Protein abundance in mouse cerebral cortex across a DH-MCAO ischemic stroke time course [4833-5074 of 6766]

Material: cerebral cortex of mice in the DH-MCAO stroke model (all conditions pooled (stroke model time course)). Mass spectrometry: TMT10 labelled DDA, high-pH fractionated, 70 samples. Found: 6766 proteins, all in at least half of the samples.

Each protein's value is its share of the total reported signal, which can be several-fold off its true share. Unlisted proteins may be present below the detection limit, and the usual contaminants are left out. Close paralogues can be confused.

4833. Anln – Anillin | 9.2 ppm
4834. Haus4 – HAUS augmin-like complex subunit 4 | 9.2 ppm
4835. Xab2 – Pre-mRNA-splicing factor SYF1 | 9.2 ppm
4836. Pals1 – Protein PALS1 | 9.1 ppm
4837. Optn – Optineurin | 9.1 ppm
4838. Yrdc – Threonylcarbamoyl-AMP synthase | 9.1 ppm
4839. Hddc3 – Guanosine-3',5'-bis(diphosphate) 3'-pyrophosphohydrolase MESH1 | 9.1 ppm
4840. Ptdss1 – Phosphatidylserine synthase 1 | 9.1 ppm
4841. Rab15 – Ras-related protein Rab-15 | 9.1 ppm
4842. Dph7 – Diphthine methyltransferase | 9.1 ppm
4843. Ifi35 – Interferon-induced 35 kDa protein homolog | 9.1 ppm
4844. Lipa – Lysosomal acid lipase/cholesteryl ester hydrolase | 9.1 ppm
4845. Ppt2 – Lysosomal thioesterase PPT2 | 9.1 ppm
4846. Pbx1 – Pre-B-cell leukemia transcription factor 1 | 9 ppm
4847. Ptgfrn – Prostaglandin F2 receptor negative regulator | 9 ppm
4848. Msh6 – DNA mismatch repair protein Msh6 | 9 ppm
4849. Bccip – BRCA2 and CDKN1A-interacting protein | 9 ppm
4850. Nab2 – NGFI-A-binding protein 2 | 9 ppm
4851. Ulk3 – Serine/threonine-protein kinase ULK3 | 9 ppm
4852. Alpl – Alkaline phosphatase, tissue-nonspecific isozyme | 9 ppm
4853. Ears2 – Nondiscriminating glutamyl-tRNA synthetase EARS2, mitochondrial | 9 ppm
4854. Arf2 – ADP-ribosylation factor 2 | 9 ppm
4855. Ankrd40 – Ankyrin repeat domain-containing protein 40 | 9 ppm
4856. Stambpl1 – AMSH-like protease | 9 ppm
4857. Fhl3 – Four and a half LIM domains protein 3 | 9 ppm
4858. Tmcc3 – Transmembrane and coiled-coil domain protein 3 | 9 ppm
4859. Ophn1 – Oligophrenin-1 | 8.9 ppm
4860. Strip2 – Striatin-interacting proteins 2 | 8.9 ppm
4861. Plekha2 – Pleckstrin homology domain-containing family A member 2 | 8.9 ppm
4862. Shpk – Sedoheptulokinase | 8.9 ppm
4863. Mgrn1 – E3 ubiquitin-protein ligase MGRN1 | 8.9 ppm
4864. Adpgk – ADP-dependent glucokinase | 8.9 ppm
4865. Dcun1d4 – DCN1-like protein 4 | 8.9 ppm
4866. Pcbp4 – Poly(rC)-binding protein 4 | 8.9 ppm
4867. Tmco1 – Calcium load-activated calcium channel | 8.9 ppm
4868. Cldn10 – Claudin-10 | 8.9 ppm
4869. Atp2c1 – Calcium-transporting ATPase type 2C member 1 | 8.9 ppm
4870. Bloc1s1 – Biogenesis of lysosome-related organelles complex 1 subunit 1 | 8.9 ppm
4871. Smarca5 – SWI/SNF-related matrix-associated actin-dependent regulator of chromatin subfamily A member 5 | 8.9 ppm
4872. Adgrl2 – Adhesion G protein-coupled receptor L2 | 8.8 ppm
4873. Spred1 – Sprouty-related, EVH1 domain-containing protein 1 | 8.8 ppm
4874. Fam241b – Protein FAM241B | 8.8 ppm
4875. Heatr5b – HEAT repeat-containing protein 5B | 8.8 ppm
4876. Ptprn – Receptor-type tyrosine-protein phosphatase-like N | 8.8 ppm
4877. Ntrk3 – NT-3 growth factor receptor | 8.8 ppm
4878. Svbp – Small vasohibin-binding protein | 8.8 ppm
4879. Bpnt2 – Golgi-resident adenosine 3',5'-bisphosphate 3'-phosphatase | 8.8 ppm
4880. Stn1 – CST complex subunit STN1 | 8.8 ppm
4881. Usf2 – Upstream stimulatory factor 2 | 8.8 ppm
4882. Gcc1 – GRIP and coiled-coil domain-containing protein 1 | 8.8 ppm
4883. Vamp7 – Vesicle-associated membrane protein 7 | 8.7 ppm
4884. Bcl7b – B-cell CLL/lymphoma 7 protein family member B | 8.7 ppm
4885. Rims2 – Regulating synaptic membrane exocytosis protein 2 | 8.7 ppm
4886. Scfd2 – Sec1 family domain-containing protein 2 | 8.7 ppm
4887. Rtf2 – Replication termination factor 2 | 8.7 ppm
4888. Cpsf3 – Cleavage and polyadenylation specificity factor subunit 3 | 8.7 ppm
4889. Ptp4a1 – Protein tyrosine phosphatase type IVA 1 | 8.7 ppm
4890. Pcmtd1 – Protein-L-isoaspartate O-methyltransferase domain-containing protein 1 | 8.7 ppm
4891. Dynlt1 – Dynein light chain Tctex-type 1 | 8.7 ppm
4892. Fcgr2 – Low affinity immunoglobulin gamma Fc region receptor II | 8.7 ppm
4893. Kcnj10 – ATP-sensitive inward rectifier potassium channel 10 | 8.7 ppm
4894. Oxa1l – Mitochondrial inner membrane protein OXA1L | 8.7 ppm
4895. Igfbp5 – Insulin-like growth factor-binding protein 5 | 8.7 ppm
4896. Xkr4 – XK-related protein 4 | 8.7 ppm
4897. Plod3 – Multifunctional procollagen lysine hydroxylase and glycosyltransferase LH3 | 8.7 ppm
4898. Ahi1 – Jouberin | 8.7 ppm
4899. Nid1 – Nidogen-1 | 8.6 ppm
4900. Q3UE31 – Uncharacterized protein KIAA0930 homolog | 8.6 ppm
4901. Raver1 – Ribonucleoprotein PTB-binding 1 | 8.6 ppm
4902. Msto1 – Protein misato homolog 1 | 8.6 ppm
4903. Dennd4b – DENN domain-containing protein 4B | 8.6 ppm
4904. Polr2c – DNA-directed RNA polymerase II subunit RPB3 | 8.6 ppm
4905. Vamp8 – Vesicle-associated membrane protein 8 | 8.5 ppm
4906. Pomc – Pro-opiomelanocortin | 8.5 ppm
4907. Rbm12b1 – RNA-binding protein 12B-A | 8.5 ppm
4908. Arl2bp – ADP-ribosylation factor-like protein 2-binding protein | 8.5 ppm
4909. Ago3 – Protein argonaute-3 | 8.5 ppm
4910. Septin10 – Septin-10 | 8.5 ppm
4911. Ifit1 – Antiviral innate immune response effector IFIT1 | 8.5 ppm
4912. Ikbkb – Inhibitor of nuclear factor kappa-B kinase subunit beta | 8.5 ppm
4913. Cfd – Complement factor D | 8.5 ppm
4914. Dnah8 – Dynein axonemal heavy chain 8 | 8.4 ppm
4915. Xylb – Xylulose kinase | 8.4 ppm
4916. Yme1l1 – ATP-dependent zinc metalloprotease YME1L1 | 8.4 ppm
4917. Nfia – Nuclear factor 1 A-type | 8.4 ppm
4918. Agps – Alkyldihydroxyacetonephosphate synthase, peroxisomal | 8.4 ppm
4919. Rcan3 – Calcipressin-3 | 8.4 ppm
4920. Lrrc4c – Leucine-rich repeat-containing protein 4C | 8.4 ppm
4921. Adap2 – Arf-GAP with dual PH domain-containing protein 2 | 8.4 ppm
4922. Map4k2 – Mitogen-activated protein kinase kinase kinase kinase 2 | 8.3 ppm
4923. Sap30l – Histone deacetylase complex subunit SAP30L | 8.3 ppm
4924. Rac3 – Ras-related C3 botulinum toxin substrate 3 | 8.3 ppm
4925. Shd – SH2 domain-containing adapter protein D | 8.3 ppm
4926. Git2 – ARF GTPase-activating protein GIT2 | 8.3 ppm
4927. Pip4p2 – Type 2 phosphatidylinositol 4,5-bisphosphate 4-phosphatase | 8.3 ppm
4928. Xrcc6 – X-ray repair cross-complementing protein 6 | 8.3 ppm
4929. Dennd11 – DENN domain-containing protein 11 | 8.3 ppm
4930. Endou – Uridylate-specific endoribonuclease | 8.3 ppm
4931. Fbxw5 – F-box/WD repeat-containing protein 5 | 8.3 ppm
4932. Ly86 – Lymphocyte antigen 86 | 8.3 ppm
4933. Mon1a – Vacuolar fusion protein MON1 homolog A | 8.3 ppm
4934. Ubap1 – Ubiquitin-associated protein 1 | 8.3 ppm
4935. Lag3 – Lymphocyte activation gene 3 protein | 8.2 ppm
4936. Ankrd13d – Ankyrin repeat domain-containing protein 13D | 8.2 ppm
4937. Clmn – Calmin | 8.2 ppm
4938. Letmd1 – LETM1 domain-containing protein 1 | 8.2 ppm
4939. Prkab1 – 5'-AMP-activated protein kinase subunit beta-1 | 8.2 ppm
4940. Gpaa1 – GPI-anchor transamidase component GPAA1 | 8.2 ppm
4941. Xxylt1 – Xyloside xylosyltransferase 1 | 8.2 ppm
4942. Iqcb1 – IQ calmodulin-binding motif-containing protein 1 | 8.2 ppm
4943. Nwd2 – NACHT and WD repeat domain-containing protein 2 | 8.2 ppm
4944. Xrcc5 – X-ray repair cross-complementing protein 5 | 8.2 ppm
4945. Polr2f – DNA-directed RNA polymerases I, II, and III subunit RPABC2 | 8.2 ppm
4946. Slc4a8 – Electroneutral sodium bicarbonate exchanger 1 | 8.2 ppm
4947. Syk – Tyrosine-protein kinase SYK | 8.2 ppm
4948. Ache – Acetylcholinesterase | 8.2 ppm
4949. Ifi30 – Gamma-interferon-inducible lysosomal thiol reductase | 8.2 ppm
4950. Tmeff2 – Tomoregulin-2 | 8.2 ppm
4951. Erg28 – Ergosterol biosynthetic protein 28 homolog | 8.1 ppm
4952. Tcn2 – Transcobalamin-2 | 8.1 ppm
4953. Max – Protein max | 8.1 ppm
4954. Gbp3 – Guanylate-binding protein 3 | 8.1 ppm
4955. Tmlhe – Trimethyllysine dioxygenase, mitochondrial | 8.1 ppm
4956. Frg1 – Protein FRG1 | 8.1 ppm
4957. F3 – Tissue factor | 8.1 ppm
4958. Camk2n2 – Calcium/calmodulin-dependent protein kinase II inhibitor 2 | 8.1 ppm
4959. Ddx20 – Probable ATP-dependent RNA helicase DDX20 | 8.1 ppm
4960. Col1a1 – Collagen alpha-1(I) chain | 8.1 ppm
4961. Cux1 – Homeobox protein cut-like 1 | 8.1 ppm
4962. Saal1 – Protein SAAL1 | 8 ppm
4963. Alkbh5 – RNA demethylase ALKBH5 | 8 ppm
4964. Rbm27 – RNA-binding protein 27 | 8 ppm
4965. Adcy1 – Adenylate cyclase type 1 | 8 ppm
4966. Borcs7 – BLOC-1-related complex subunit 7 | 8 ppm
4967. Tmem121b – Transmembrane protein 121B | 8 ppm
4968. Dcaf1 – DDB1- and CUL4-associated factor 1 | 8 ppm
4969. Selenop – Selenoprotein P | 8 ppm
4970. Nav1 – Neuron navigator 1 | 8 ppm
4971. Glt1d1 – Glycosyltransferase 1 domain-containing protein 1 | 8 ppm
4972. Apob – Apolipoprotein B-100 | 8 ppm
4973. Ltn1 – E3 ubiquitin-protein ligase listerin | 7.9 ppm
4974. Vav3 – Guanine nucleotide exchange factor VAV3 | 7.9 ppm
4975. Aif1l – Allograft inflammatory factor 1-like | 7.9 ppm
4976. Slu7 – Pre-mRNA-splicing factor SLU7 | 7.9 ppm
4977. Kdm2a – Lysine-specific demethylase 2A | 7.9 ppm
4978. Zdhhc17 – Palmitoyltransferase ZDHHC17 | 7.9 ppm
4979. Atxn3 – Ataxin-3 | 7.9 ppm
4980. Itpk1 – Inositol-tetrakisphosphate 1-kinase | 7.9 ppm
4981. Stx4 – Syntaxin-4 | 7.9 ppm
4982. Pecr – Peroxisomal trans-2-enoyl-CoA reductase | 7.9 ppm
4983. Npdc1 – Neural proliferation differentiation and control protein 1 | 7.9 ppm
4984. Cnot9 – CCR4-NOT transcription complex subunit 9 | 7.9 ppm
4985. Sv2c – Synaptic vesicle glycoprotein 2C | 7.9 ppm
4986. Wtap – Pre-mRNA-splicing regulator WTAP | 7.8 ppm
4987. Kif21b – Kinesin-like protein KIF21B | 7.8 ppm
4988. Lpcat2 – Lysophosphatidylcholine acyltransferase 2 | 7.8 ppm
4989. Ly6c1/Ly6c2 – Lymphocyte antigen 6C1 | 7.8 ppm
4990. Cdk18 – Cyclin-dependent kinase 18 | 7.8 ppm
4991. Tmem87a – Transmembrane protein 87A | 7.8 ppm
4992. Cmip – C-Maf-inducing protein | 7.8 ppm
4993. Thbs1 – Thrombospondin-1 | 7.8 ppm
4994. Slc39a12 – Zinc transporter ZIP12 | 7.8 ppm
4995. Mrpl23 – Large ribosomal subunit protein uL23m | 7.8 ppm
4996. Atpaf2 – ATP synthase mitochondrial F1 complex assembly factor 2 | 7.7 ppm
4997. Rcsd1 – CapZ-interacting protein | 7.7 ppm
4998. Lrrn1 – Leucine-rich repeat neuronal protein 1 | 7.7 ppm
4999. Usp25 – Ubiquitin carboxyl-terminal hydrolase 25 | 7.7 ppm
5000. Efnb3 – Ephrin-B3 | 7.7 ppm
5001. Tma16 – Translation machinery-associated protein 16 | 7.7 ppm
5002. Exosc1 – Exosome complex component CSL4 | 7.7 ppm
5003. Lysmd1 – LysM and putative peptidoglycan-binding domain-containing protein 1 | 7.7 ppm
5004. Mrpl51 – Large ribosomal subunit protein mL51 | 7.7 ppm
5005. Mrps34 – Small ribosomal subunit protein mS34 | 7.7 ppm
5006. Phax – Phosphorylated adapter RNA export protein | 7.7 ppm
5007. Mnat1 – CDK-activating kinase assembly factor MAT1 | 7.7 ppm
5008. Gabpa – GA-binding protein alpha chain | 7.7 ppm
5009. Adck1 – AarF domain-containing protein kinase 1 | 7.7 ppm
5010. Elapor2 – Endosome/lysosome-associated apoptosis and autophagy regulator family member 2 | 7.7 ppm
5011. Bcl2l2 – Bcl-2-like protein 2 | 7.7 ppm
5012. Agpat5 – 1-acyl-sn-glycerol-3-phosphate acyltransferase epsilon | 7.7 ppm
5013. Fuca1 – Tissue alpha-L-fucosidase | 7.7 ppm
5014. Rer1 – Protein RER1 | 7.7 ppm
5015. Trafd1 – TRAF-type zinc finger domain-containing protein 1 | 7.7 ppm
5016. Dock10 – Dedicator of cytokinesis protein 10 | 7.6 ppm
5017. Peli1 – E3 ubiquitin-protein ligase pellino homolog 1 | 7.6 ppm
5018. Mcmbp – Mini-chromosome maintenance complex-binding protein | 7.6 ppm
5019. Slc7a11 – Cystine/glutamate transporter | 7.6 ppm
5020. Pum2 – Pumilio homolog 2 | 7.6 ppm
5021. Daam2 – Disheveled-associated activator of morphogenesis 2 | 7.6 ppm
5022. Mboat7 – Membrane-bound acylglycerophosphatidylinositol O-acyltransferase MBOAT7 | 7.6 ppm
5023. Snap23 – Synaptosomal-associated protein 23 | 7.6 ppm
5024. Prex2 – Phosphatidylinositol 3,4,5-trisphosphate-dependent Rac exchanger 2 protein | 7.6 ppm
5025. Arhgef17 – Rho guanine nucleotide exchange factor 17 | 7.6 ppm
5026. Cds1 – Phosphatidate cytidylyltransferase 1 | 7.6 ppm
5027. C1ql3 – Complement C1q-like protein 3 | 7.6 ppm
5028. Tmcc2 – Transmembrane and coiled-coil domains protein 2 | 7.6 ppm
5029. Rsbn1 – Lysine-specific demethylase 9 | 7.6 ppm
5030. Pdlim2 – PDZ and LIM domain protein 2 | 7.6 ppm
5031. Lyst – Lysosomal-trafficking regulator | 7.6 ppm
5032. F11r – Junctional adhesion molecule A | 7.6 ppm
5033. Lrrc8a – Volume-regulated anion channel subunit LRRC8A | 7.6 ppm
5034. Snx7 – Sorting nexin-7 | 7.6 ppm
5035. Ccdc32 – Coiled-coil domain-containing protein 32 | 7.6 ppm
5036. Eif2ak2 – Interferon-induced, double-stranded RNA-activated protein kinase | 7.6 ppm
5037. Uqcc3 – Ubiquinol-cytochrome-c reductase complex assembly factor 3 | 7.5 ppm
5038. Lgals9 – Galectin-9 | 7.5 ppm
5039. Islr2 – Immunoglobulin superfamily containing leucine-rich repeat protein 2 | 7.5 ppm
5040. Thoc5 – THO complex subunit 5 homolog | 7.5 ppm
5041. Arsg – Arylsulfatase G | 7.5 ppm
5042. Otulin – Ubiquitin thioesterase otulin | 7.5 ppm
5043. Cep41 – Centrosomal protein of 41 kDa | 7.5 ppm
5044. Serpina3m – Serine protease inhibitor A3M | 7.5 ppm
5045. Xrcc1 – DNA repair protein XRCC1 | 7.5 ppm
5046. Ddx50 – ATP-dependent RNA helicase DDX50 | 7.5 ppm
5047. Tax1bp3 – Tax1-binding protein 3 | 7.5 ppm
5048. Spcs3 – Signal peptidase complex subunit 3 | 7.5 ppm
5049. Dvl1 – Segment polarity protein dishevelled homolog DVL-1 | 7.5 ppm
5050. Srxn1 – Sulfiredoxin-1 | 7.5 ppm
5051. Pold1 – DNA polymerase delta catalytic subunit | 7.4 ppm
5052. Borcs6 – BLOC-1-related complex subunit 6 | 7.4 ppm
5053. Tm9sf3 – Transmembrane 9 superfamily member 3 | 7.4 ppm
5054. Ogfrl1 – Opioid growth factor receptor-like protein 1 | 7.4 ppm
5055. Trim33 – E3 ubiquitin-protein ligase TRIM33 | 7.4 ppm
5056. Vrk1 – Serine/threonine-protein kinase VRK1 | 7.4 ppm
5057. Cnot7 – CCR4-NOT transcription complex subunit 7 | 7.4 ppm
5058. Stac2 – SH3 and cysteine-rich domain-containing protein 2 | 7.4 ppm
5059. Dennd10 – DENN domain-containing protein 10 | 7.4 ppm
5060. Rsrc1 – Serine/Arginine-related protein 53 | 7.4 ppm
5061. Gar1 – H/ACA ribonucleoprotein complex subunit 1 | 7.4 ppm
5062. Mad1l1 – Mitotic spindle assembly checkpoint protein MAD1 | 7.4 ppm
5063. Nat14 – Probable N-acetyltransferase 14 | 7.4 ppm
5064. Dab1 – Disabled homolog 1 | 7.4 ppm
5065. Sybu – Syntabulin | 7.4 ppm
5066. Clcn3 – H(+)/Cl(-) exchange transporter 3 | 7.3 ppm
5067. Mrps16 – Small ribosomal subunit protein bS16m | 7.3 ppm
5068. Mblac1 – Metallo-beta-lactamase domain-containing protein 1 | 7.3 ppm
5069. Agbl4 – Cytosolic carboxypeptidase 6 | 7.3 ppm
5070. Ccnl1 – Cyclin-L1 | 7.3 ppm
5071. Ppp1r10 – Serine/threonine-protein phosphatase 1 regulatory subunit 10 | 7.3 ppm
5072. Sirt3 – NAD-dependent protein deacetylase sirtuin-3 | 7.3 ppm
5073. Rmnd1 – Required for meiotic nuclear division protein 1 homolog | 7.3 ppm
5074. Gng11/Gngt2/Gngt1 – Guanine nucleotide-binding protein G(I)/G(S)/G(O) subunit gamma-11 | 7.3 ppm